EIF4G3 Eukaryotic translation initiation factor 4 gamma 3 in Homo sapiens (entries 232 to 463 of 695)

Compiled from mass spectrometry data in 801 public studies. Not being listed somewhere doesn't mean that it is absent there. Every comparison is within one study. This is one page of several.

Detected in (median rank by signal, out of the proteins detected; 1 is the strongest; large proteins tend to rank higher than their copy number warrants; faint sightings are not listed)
U251 cells; #2200 of 6600 (2 studies, 1700 to 2800)
Caco-2 cells (Homo sapiens with Severe acute respiratory syndrome coronavirus 2); #2000 of 5200 (3 studies, 1800 to 2100)
dentate gyrus; #1900 of 4900 (1 study)
EOL-1 cells; #2100 of 5900 (1 study)
cortical organoids; #1900 of 4900 (3 studies, 1600 to 2300)
HAP1 cells; #2300 of 7100 (10 studies, middle half 1600 to 3100)
A673 cells; #2100 of 5900 (2 studies, 2000 to 2300)
hippocampal graft (Homo sapiens with Mus musculus); #2400 of 7600 (1 study)
SKM-1 cells; #2100 of 6000 (1 study)
neuroepithelial stem cells; #1600 of 3200 (1 study)
EBC-1 cells; #2300 of 7100 (1 study)
astrocytes (Homo sapiens with Human immunodeficiency virus 1 with Severe acute respiratory syndrome coronavirus 2); #2100 of 5600 (1 study)
UMRC-2 cells; #1400 of 2400 (1 study)
pluripotent stem cell-derived neurons; #1800 of 4100 (1 study)
KGN cells; #1900 of 4600 (2 studies, 1300 to 2500)
iPSC-derived dopaminergic neurons; #2600 of 8800 (1 study)
LS180 cells; #3000 of 11000 (1 study)
U937 cells; #2200 of 5800 (5 studies, 1400 to 2400)
MM.1S cells; #2400 of 7100 (2 studies, 2100 to 2700)
MCF10A cells; #2400 of 7200 (5 studies, 1800 to 3800)
lentoid bodies; #2700 of 8700 (1 study)
Huh7 cells; #2500 of 7400 (8 studies, middle half 1900 to 3400)
A549 cells; #2400 of 7100 (20 studies, middle half 1600 to 3300)
lung adenocarcinoma cells; #2400 of 7100 (2 studies, 2200 to 2600)
MDA-MB-231-LM2 cells; #2200 of 5600 (1 study)
liver spheroids; #2200 of 5900 (1 study)
DLD-1 cells; #2600 of 7800 (4 studies, 1700 to 2800)
THP-1 cells (Homo sapiens with Semliki Forest virus); #2100 of 4900 (1 study)
PL-21 cells; #2200 of 5700 (1 study)
cultured cancer cells; #2700 of 8300 (1 study)
hepatic progenitor cells; #1700 of 3400 (1 study)
glioma stem cells; #2700 of 8500 (2 studies, 2700 to 2800)
EA.hy926 cells; #2600 of 7900 (2 studies, 2100 to 3200)
Jurkat cells; #2500 of 7100 (10 studies, middle half 1200 to 3100)
TEX cells; #2500 of 6800 (1 study)
Hep3B2.1-7 cells; #2400 of 6600 (1 study)
embryonic stem cells; #2600 of 7200 (5 studies, 710 to 4800)
LNCaP cells; #2400 of 6300 (5 studies, 1800 to 3400)
ML-2 cells; #2300 of 5800 (1 study)
Huh1 cells; #2300 of 5900 (2 studies, 1200 to 3500)
LPS141 cells; #2800 of 8200 (1 study)
UPMM3 cells; #1700 of 3200 (1 study)
breast; #2300 of 5900 (1 study)
HPAC cells; #2400 of 6100 (1 study)
neural stem cells; #2800 of 8400 (2 studies, 2600 to 3100)
brain microvascular endothelial cells; #2200 of 5300 (3 studies, 1800 to 2600)
cerebral cortex; #2300 of 5500 (4 studies, 1100 to 3200)
A431 cells; #2800 of 8000 (2 studies, 2100 to 3400)
MV4-11 cells; #2500 of 6700 (5 studies, 1500 to 3900)
endometrium; #2000 of 4000 (1 study)
SaOS-2 cells; #2300 of 5400 (2 studies, 2100 to 2500)
hESC-derived organoids; #2600 of 7200 (1 study)
kidney tubules; #2200 of 5000 (1 study)
SUM159PT cells; #2400 of 6000 (4 studies, 1100 to 2600)
SK-MEL-2 cells; #2800 of 8000 (1 study)
OVSAHO cells; #2200 of 5000 (1 study)
Ishikawa cells; #2600 of 6800 (1 study)
blood outgrowth endothelial cells; #2900 of 8300 (1 study)
differentiated neural progenitor cells; #2400 of 5900 (1 study)
22Rv1 cells; #2400 of 6000 (5 studies, 800 to 3300)
stem cell-derived cerebral organoids; #2400 of 5600 (1 study)
dermal lymphatic endothelial cells; #2200 of 4600 (1 study)
intrahepatic cholangiocarcinoma cell lines; #1600 of 2700 (1 study)
gingival fibroblasts (Homo sapiens with Human alphaherpesvirus 1); #2300 of 5200 (1 study)
H441 cells; #2800 of 7700 (2 studies, 2400 to 3300)
LX-2 cells; #2700 of 7300 (2 studies, 2600 to 2900)
iPSC-derived cardioids; #2200 of 4600 (1 study)
SK-OV-3 cells; #2200 of 4800 (3 studies, 2100 to 2400)
perirhinal cortex; #2300 of 4900 (1 study)
A549 cells (Homo sapiens with Influenza B virus); #2400 of 5300 (1 study)
HCT-15 cells; #2500 of 5900 (2 studies)
breast tumor; #2200 of 4500 (4 studies, 800 to 2900)
cardiac endothelial cells; #3000 of 8400 (1 study)
K562 cells; #2800 of 7300 (13 studies, middle half 1900 to 3200)
HEL92.1.7 cells; #2500 of 5800 (1 study)
WaGa cells (Homo sapiens with Merkel cell polyomavirus); #2100 of 4200 (1 study)
iPSC-derived myoblasts; #2500 of 5700 (1 study)
HFF-1 cells (Homo sapiens with Monkeypox virus); #1800 of 3000 (1 study)
OCI-AML5 cells; #2500 of 5900 (1 study)
dorsolateral prefrontal cortex; #1800 of 2800 (1 study)
T47D cells; #2500 of 5700 (4 studies, 1200 to 4000)
liver endothelial cells; #3100 of 8400 (1 study)
umbilical vein endothelial cells; #2600 of 5900 (3 studies, 1800 to 2700)
cardiac fibroblasts; #2100 of 3900 (1 study)
HaCaT cells (Homo sapiens with Human alphaherpesvirus 1); #2500 of 5800 (1 study)
liver; #2500 of 5400 (8 studies, middle half 2100 to 3300)
colon; #2200 of 4400 (3 studies, 1800 to 4100)
CD34+ hematopoietic stem/progenitor cells; #2800 of 7000 (1 study)
hepatocyte-like cells; #1900 of 3300 (1 study)
oral squamous cell carcinoma; #2300 of 4600 (1 study)
aortic endothelial cells; #2700 of 6100 (2 studies, 2100 to 3200)
frontal cortex; #2500 of 5500 (2 studies, 2400 to 2600)
lung endothelial cells; #3100 of 8500 (1 study)
BxPC-3 cells; #2000 of 3400 (2 studies)
pancreatic cancer cell lines; #2000 of 3500 (1 study)
endothelial colony forming cells; #3100 of 8300 (1 study)
cultured adipocytes; #2600 of 6000 (1 study)
SW1990 cells; #2900 of 7000 (1 study)
blood neutrophils; #2300 of 4500 (3 studies, 2100 to 3100)
Merkel cell carcinoma xenograft tumor (Homo sapiens with Mus musculus); #3500 of 11000 (1 study)
iPS cells; #2100 of 3800 (4 studies, 1500 to 2400)
PC-3 cells; #2800 of 6600 (8 studies, middle half 2400 to 3100)
NB4 cells; #2400 of 4900 (2 studies)
iPSC-derived astrocytes; #2800 of 6800 (3 studies, 1100 to 4700)
CD4+ T cells; #3000 of 7700 (2 studies, 3000 to 3100)
kidney endothelial cells; #3200 of 8500 (1 study)
pancreatic tumor; #3200 of 8200 (2 studies, 3100 to 3200)
A549 cells (Homo sapiens with Human adenovirus C serotype 5); #2600 of 5600 (1 study)
lung; #3500 of 9800 (2 studies, 2400 to 4500)
HK-2 cells (Homo sapiens with Severe acute respiratory syndrome coronavirus 2); #2300 of 4300 (1 study)
HepG2 cells; #3100 of 7700 (13 studies, middle half 2000 to 3800)
brain endothelial cells; #3200 of 8500 (1 study)
motor cortex; #1900 of 3000 (1 study)
U2OS cells; #3000 of 7500 (8 studies, middle half 1800 to 3900)
OECM-1 cells; #2900 of 6700 (1 study)
intestine; #1800 of 2600 (1 study)
organotypic epidermis; #2900 of 6700 (1 study)
SK-N-SH cells (Homo sapiens with Japanese encephalitis virus); #2000 of 3200 (1 study)
SK-N-BE(2) cells (Homo sapiens with Human alphaherpesvirus 3); #2600 of 5600 (1 study)
tumor pericytes; #2600 of 5600 (1 study)
HCT116 cells; #2900 of 6700 (16 studies, middle half 2000 to 3700)
NCI-H2030 cells; #2900 of 6500 (2 studies, 2600 to 3100)
UT-7 cells; #2700 of 5900 (1 study)
PLB-985 cells; #2700 of 5900 (1 study)
limbal epithelial stem cells; #2300 of 4100 (1 study)
sperm; #2500 of 5000 (5 studies, 690 to 3500)
medulloblastoma tumor; #3300 of 8300 (1 study)
cerebral organoids; #2900 of 6500 (6 studies, 2400 to 3600)
monocyte-derived macrophages; #2700 of 5700 (4 studies, 2600 to 3800)
MCF7-TR cells; #2000 of 3100 (1 study)
kidney tubulointerstitium; #3000 of 6800 (1 study)
entorhinal cortex; #2500 of 4800 (1 study)
ES-2 cells; #2500 of 4800 (1 study)
bronchial epithelial cells; #2700 of 5500 (1 study)
substantia nigra; #2600 of 5000 (2 studies, 2400 to 2800)
QH cells; #2100 of 3500 (1 study)
MOLT-4 cells; #2700 of 5600 (2 studies, 2600 to 2900)
esophagus; #2800 of 5800 (3 studies, 1100 to 4000)
pancreatic islets; #2500 of 4700 (3 studies, 1500 to 3800)
iPSC-derived cardiomyocytes; #2900 of 6300 (2 studies, 2800 to 3000)
bronchial epithelial cells (Homo sapiens with Severe acute respiratory syndrome-related coronavirus); #2700 of 5400 (1 study)
bronchial epithelial cells (Homo sapiens with Severe acute respiratory syndrome coronavirus 2); #2700 of 5400 (1 study)
pancreas; #2900 of 6300 (2 studies, 2200 to 3600)
SK-N-SH cells (Homo sapiens with West Nile virus); #2100 of 3200 (1 study)
BT40 cells; #2500 of 4600 (1 study)
MEG-01 cells; #3100 of 7300 (2 studies, 3100 to 3200)
KG-1a cells; #2800 of 6000 (1 study)
ovarian tumor; #3100 of 7300 (3 studies, 2500 to 3200)
A549-ACE2 cells; #2600 of 5100 (3 studies, 1700 to 2700)
GP2d cells; #2900 of 6200 (1 study)
A375R cells; #2800 of 5600 (1 study)
TT cells; #3300 of 8100 (1 study)
brain; #2600 of 5100 (3 studies, 2100 to 2700)
colon organoids; #2700 of 5400 (2 studies, 1500 to 4000)
medulloblastoma; #3300 of 7700 (2 studies, 3200 to 3300)
intestinal epithelial cell monolayers; #2800 of 5500 (1 study)
LM3 cells; #2700 of 5300 (1 study)
SNU-387 cells; #3000 of 6300 (2 studies, 2600 to 3400)
low-density neutrophils; #2100 of 3200 (1 study)
granulosa cells; #2700 of 5200 (2 studies, 2400 to 3000)
A549-ACE2 cells (Homo sapiens with Severe acute respiratory syndrome coronavirus 2); #2700 of 5200 (3 studies, 1600 to 2700)
UM-UC-3 cells; #2400 of 4100 (2 studies, 2000 to 2900)
AsPC-1 cells; #2800 of 5300 (2 studies, 2600 to 2900)
stem cell-derived islets; #2600 of 4700 (1 study)
UPMD2 cells; #2100 of 3200 (1 study)
MNT-1 cells; #2900 of 5800 (2 studies, 2300 to 3500)
VL-17A cells; #3000 of 6100 (1 study)
HEK293T cells (Homo sapiens with Severe acute respiratory syndrome coronavirus 2); #2800 of 5200 (1 study)
MUTZ-3 cells; #2500 of 4200 (1 study)
SU.86.86 cells; #3400 of 7900 (1 study)
BE(2)-C cells; #3300 of 7400 (1 study)
occipital cortex; #2400 of 3800 (1 study)
cardiac organoids; #2800 of 5200 (2 studies, 2600 to 3000)
CA1 region of hippocampus; #2800 of 5300 (1 study)
prostate cancer cells; #3500 of 8400 (2 studies, 3000 to 4100)
colon goblet cells; #3200 of 6800 (1 study)
Calu-3 cells; #3300 of 7400 (2 studies, 2600 to 4100)
SW620 cells; #3200 of 6800 (3 studies, 3000 to 3300)
Burkitt lymphoma tumor; #2700 of 4900 (1 study)
myoblasts; #2300 of 3400 (1 study)
lung tumor; #3200 of 6600 (3 studies, 2900 to 3500)
microglia; #3300 of 7200 (1 study)
gastric cancer cell lines; #3400 of 7500 (1 study)
RS4;11 cells; #3000 of 5800 (1 study)
MKL-1 cells (Homo sapiens with Merkel cell polyomavirus); #2500 of 3900 (1 study)
exocrine pancreas parenchyma; #3000 of 5900 (1 study)
KM12 cells; #2900 of 5500 (2 studies, 2400 to 3500)
SD-1 cells; #3000 of 5700 (1 study)
N/TERT-1 keratinocytes; #3300 of 6900 (1 study)
SW1463 cells; #3700 of 8600 (1 study)
myoblasts (Homo sapiens with Zika virus); #2300 of 3300 (1 study)
bladder cancer cell lines; #2800 of 4900 (1 study)
ovarian carcinoma; #2700 of 4400 (1 study)
HMy2.C1R cells; #3500 of 7700 (1 study)
articular chondrocytes; #3400 of 7200 (1 study)
vertebra; #3000 of 5700 (1 study)
CaOV3 cells; #2900 of 5000 (1 study)
lung microvascular endothelial cells; #2700 of 4600 (1 study)
monocytes; #2400 of 3400 (1 study)
neural progenitor cells; #3400 of 7300 (3 studies, 2500 to 3800)
H9 embryonic stem cells; #2700 of 4600 (1 study)
SiHa cells (Homo sapiens with Human papillomavirus type 16); #2500 of 3900 (1 study)
right atrial appendage; #2600 of 3900 (1 study)
skin-derived mast cells; #2600 of 4100 (1 study)
SW480 cells; #3500 of 7400 (6 studies, 1100 to 5200)
temporal lobe; #2500 of 3800 (1 study)
NCI-H660 cells; #4000 of 9500 (1 study)
SK-MEL-147 cells; #3700 of 8000 (1 study)
hippocampus; #2700 of 4200 (3 studies, 2000 to 2700)
leukemic stem/progenitor cells; #3600 of 7800 (1 study)
SK-BR-3 cells; #3100 of 5700 (2 studies, 2800 to 3400)
iPSC-derived midbrain dopaminergic neurons; #3400 of 6800 (2 studies, 2900 to 3900)
Kasumi-1 cells; #2800 of 4500 (3 studies, 940 to 2800)
mobilized peripheral blood CD34+ cells; #3800 of 8300 (1 study)
diffuse intrinsic pontine glioma cells; #2700 of 4100 (1 study)
HBEC3-KT cells; #2800 of 4600 (1 study)
iPSC-derived cardiac cells; #3500 of 6800 (1 study)
OKF6/TERT1 cells; #2700 of 4100 (1 study)
kidney; #3100 of 5400 (2 studies, 3100 to 3200)
carotid atherosclerotic plaque; #2800 of 4400 (1 study)
neurons; #3200 of 5800 (1 study)
PNT1A cells; #3100 of 5300 (1 study)
skin; #2900 of 4700 (1 study)
N/TERT keratinocytes; #3000 of 4700 (1 study)
NIH:OVCAR-3 cells; #3000 of 4900 (1 study)
SIG-M5 cells; #3300 of 5800 (1 study)
double-positive cells; #3300 of 5800 (1 study)
SK-N-BE(2) cells; #3500 of 6600 (2 studies, 2500 to 4600)
LS1034 cells; #3900 of 7900 (1 study)
pancreatic stellate cells; #2800 of 4200 (1 study)
neutrophils; #3100 of 5000 (1 study)
pancreatic stroma; #3200 of 5300 (1 study)